== Polar metabolites in whole brain of adult male Swiss Webster mice (prenatal saline controls) ==

Whole brains from 13-week-old male Swiss Webster mice were profiled for small polar molecules by HILIC liquid chromatography–mass spectrometry in positive ion mode. These mice were born to mothers that received subcutaneous saline twice daily from gestational day 14 until delivery. They served as controls in a study of excess prenatal methionine, a methyl donor that supplies the one-carbon cycle.

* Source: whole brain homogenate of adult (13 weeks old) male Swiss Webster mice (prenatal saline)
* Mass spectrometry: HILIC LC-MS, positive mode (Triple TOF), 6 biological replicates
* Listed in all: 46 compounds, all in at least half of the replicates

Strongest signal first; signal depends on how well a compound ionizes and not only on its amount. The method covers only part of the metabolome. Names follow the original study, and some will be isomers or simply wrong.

* Choline
* CAR 2:0
* Nicotinamide
* Adenosine
* Carnitine
* Inosine
* Hypoxanthine
* Pantothenic acid
* Creatine
* Valine
* Glutathione
* Histamine
* Taurine
* Urea
* Adenine
* CAR 16:0
* N-alpha-Methylhistamine
* Acetylcholine
* N-Acetylhistidine
* S-Adenosylhomocysteine
* S-Adenosylmethionine
* GABA
* CAR 18:1
* CAR 14:0
* CAR 3:0
* HexCer 18:1;O2/24:1
* 3-Methylcrotonylglycine
* CAR 5:0;OH
* CAR 20:4
* CAR 18:0
* Guanosine
* Isovalerylcarnitine
* Betaine aldehyde
* N-Acetylaspartic acid
* Serotonin
* N-Acetyllactosamine
* Ergothioneine
* CAR 4:0;OH
* 3-Methoxytyramine
* Guanine
* 4-Guanidinobutyric acid
* TMAO
* Epinephrine
* Dopamine
* Homocysteine
* Norepinephrine

Choline, acetylcarnitine and a series of short- and long-chain acylcarnitines are prominent. Neurotransmitters such as acetylcholine, GABA, serotonin, dopamine and norepinephrine are also detected, the catecholamines at very low intensity. Adenosine and hypoxanthine rank high, which often reflects breakdown of ATP between death and freezing. S-adenosylmethionine, S-adenosylhomocysteine and homocysteine from the one-carbon cycle are also detected.